Extracellular metabolites of Pseudomonas aeruginosa CW41 in a hollow-fiber infection model: ceftolozane/tazobactam 9 g/day versus untreated control at 47 h

Pseudomonas aeruginosa, a hypermutable multidrug-resistant clinical isolate, was cultured in a hollow-fiber infection model fed continuously with fresh Mueller-Hinton broth. Ceftolozane/tazobactam, a beta-lactam paired with a beta-lactamase inhibitor, was infused to simulate a 9 g/day continuous dose. Cell-free supernatant taken at 47 h was compared with that of untreated cultures at the same time point. Changes in this extracellular footprint arise from altered uptake of medium nutrients as well as from what the cells secrete.

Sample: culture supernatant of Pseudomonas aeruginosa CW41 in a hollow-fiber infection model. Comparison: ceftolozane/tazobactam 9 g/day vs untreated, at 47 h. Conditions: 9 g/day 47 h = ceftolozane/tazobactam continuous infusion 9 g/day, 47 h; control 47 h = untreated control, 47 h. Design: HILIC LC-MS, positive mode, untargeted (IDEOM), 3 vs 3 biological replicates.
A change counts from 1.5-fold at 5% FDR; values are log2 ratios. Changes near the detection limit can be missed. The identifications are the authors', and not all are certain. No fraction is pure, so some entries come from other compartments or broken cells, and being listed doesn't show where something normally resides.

Of 236 compounds compared, 29 were higher and 7 lower in “9 g/day 47 h” than in “control 47 h”.

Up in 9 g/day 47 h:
compound	log2 fold change	replicates agreeing
Prolyl-Arginine	+3.1	3/3
Lysyl-lysine	+3.1	3/3
Isoleucyl-Arginine	+3.0	3/3
Citrulline	+2.9	3/3
beta-Alanylarginine	+2.9	3/3
Kyotorphin	+2.9	3/3
Valyl-Arginine	+2.8	3/3
Phenylalanyl-arginine	+2.6	3/3
Serylarginine	+2.4	3/3
Threoninyl-Arginine	+2.3	3/3
Adenosine	+2.2	3/3
Aminocaproamide	+2.0	3/3
Glycyl-arginine	+1.8	3/3
Glycerophosphocholine	+1.7	3/3
Phosphorylcholine	+1.7	3/3
Tryptophan	+1.2	3/3
Uracil	+1.2	3/3
3-Amino-2-piperidone	+1.0	3/3
Threo-tetruronic acid	+0.9	3/3
Isoleucyl-phenylalanine	+0.9	3/3
Leucyl-Leucine	+0.8	3/3
Leucyl-Lysine	+0.7	3/3
N-Acetylglucosamine	+0.7	3/3
N-Malonyltryptophan	+0.6	3/3
2-Carboxy-xylonolactone	+0.6	3/3
Lysyl-valine	+0.6	3/3
N-Lactoyltryptophan	+0.6	3/3

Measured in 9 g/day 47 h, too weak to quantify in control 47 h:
metabolite	replicates detected
N2-Succinylornithine	3/3
8-Hydroxypurine	3/3

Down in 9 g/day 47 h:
compound	log2 fold change	replicates agreeing
Urocanic acid	-2.6	3/3
cGMP	-1.5	3/3
N-Acetyllysine	-1.1	3/3
5-Aminopentanoic acid	-1.0	3/3
Pipecolic acid	-0.9	3/3
Betaine	-0.7	3/3
Glutaminylproline	-0.7	3/3

Arginine-containing dipeptides (Pro-Arg, Ile-Arg, Val-Arg, Phe-Arg, kyotorphin) and citrulline rise several-fold under treatment. This is consistent with fewer surviving bacteria consuming peptides from the broth. Urocanic acid, a histidine catabolite, and cGMP are lower; identifications are largely putative, based on accurate mass.